Title: UNKL – Putative E3 ubiquitin-protein ligase UNKL in Homo sapiens

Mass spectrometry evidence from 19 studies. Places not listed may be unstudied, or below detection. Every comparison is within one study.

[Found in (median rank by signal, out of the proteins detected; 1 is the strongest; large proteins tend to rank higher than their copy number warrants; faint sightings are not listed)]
NT2-D1 cells	rank 800 of 4800 (1 study)
D283 Med cells	rank 5900 of 9600 (1 study)

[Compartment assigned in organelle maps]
cytosol, including cytoskeleton	HCC827 cells, NCI-H322 cells, U251 cells
nucleus	U2OS cells, NCI-H1568 cells

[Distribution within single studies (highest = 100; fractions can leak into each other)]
HCC1599 cells 100, HCC1937 cells 75, MDA-MB-468 cells 71, MDA-MB-453 cells 66, down to HCC2157 cells 55

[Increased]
TGS1 knockdown vs control shRNA [human acute myeloid leukaemia cells]: quantified only in TGS1 knockdown (n=3)
covalent PIN1 inhibitor CL41 vs DMSO [cultured human cells]: 1.9-fold (n=2)
covalent PIN1 inhibitor CL71 vs DMSO [cultured human cells]: 1.8-fold (n=2)
covalent PIN1 inhibitor CL74 vs DMSO [cultured human cells]: 1.4-fold (n=2)
chronic heat stress 39 °C for 1 day vs 37 °C, wild type [human HEK293T cells]: 1.7-fold (n=3)
day 7 of neuronal differentiation vs undifferentiated iPSCs [human KOLF2.1J iPSCs differentiated into neurons in culture]: 5.6-fold (n=5)
day 10 of neuronal differentiation vs undifferentiated iPSCs [human KOLF2.1J iPSCs differentiated into neurons in culture]: 7.2-fold (n=5)
day 14 of neuronal differentiation vs undifferentiated iPSCs [human KOLF2.1J iPSCs differentiated into neurons in culture]: 5.2-fold (n=5)
day 21 of neuronal differentiation vs undifferentiated iPSCs [human KOLF2.1J iPSCs differentiated into neurons in culture]: 5-fold (n=5)
day 28 of neuronal differentiation vs undifferentiated iPSCs [human KOLF2.1J iPSCs differentiated into neurons in culture]: 6.5-fold (n=5)
A-83-01 vs no inhibitor, both with TGFb [human LX2 hepatic stellate cells]: 1.6-fold (n=3)
day 3 vs day 0 of neuronal induction, 2D culture [human ReNcell neural stem cells differentiated into neurons]: 1.9-fold (n=2)
day 8 vs day 0 of neuronal induction, 2D culture [human ReNcell neural stem cells differentiated into neurons]: 1.4-fold (n=2)

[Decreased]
iPSC 201B7 vs parental dermal fibroblasts [human induced pluripotent stem cells 201B7 vs human dermal fibroblasts HDF1388 in culture]: 1.9-fold (n=3)
IFN-γ (48 h) vs no IFN-γ, both with PTP4A1 siRNA [human NCI-H1944 lung adenocarcinoma cells]: 1.4-fold (n=3)
8 days vs 0 min of differentiation [human pluripotent stem cells differentiating into cerebral organoids]: 1.7-fold (n=4)

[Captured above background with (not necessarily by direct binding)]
G3BP1-APEX vs NES-APEX pull-down, both with DMSO and arsenate stress [streptavidin pull-downs of APEX-biotinylated proteins from tetracycline-induced human U2OS cells under sodium arsenate stress]: quantified only in G3BP1-APEX DMSO (n=3)
G3BP1-APEX vs NES-APEX pull-down, both with QUMA-1 and arsenate stress [streptavidin pull-downs of APEX-biotinylated proteins from tetracycline-induced human U2OS cells under sodium arsenate stress]: quantified only in G3BP1-APEX QUMA-1 (n=4)

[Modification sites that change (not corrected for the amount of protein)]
S15 phosphorylation (Q9H9P5): cisplatin for 24 h vs untreated, V5-CT45 cells [human OVCAR5 ovarian cancer cells]: 1.5-fold lower (n=4)
S15 phosphorylation (Q9H9P5): DYRK1B-SFB overexpression (doxycycline, 36 h) vs DYRK1B control line [human RPE1 epithelial cells]: 2.1-fold lower (n=2)
S344 phosphorylation (Q9H9P5): 8 days vs 0 min of differentiation [human pluripotent stem cells differentiating into cerebral organoids]: 1.8-fold higher (n=4)
S344 phosphorylation (Q9H9P5): MRTX1257 (72 h) vs DMSO [human SW837 colorectal cancer cells]: 1.7-fold higher (n=4)
S453 phosphorylation (Q9H9P5): 10% serum (10 min) vs untreated [human ML-1 cells]: 2.4-fold higher (n=4)
S465 phosphorylation (Q9H9P5): 10% serum (10 min) vs untreated [human cardiac myocytes (HCM) in culture]: 4.1-fold higher (n=4)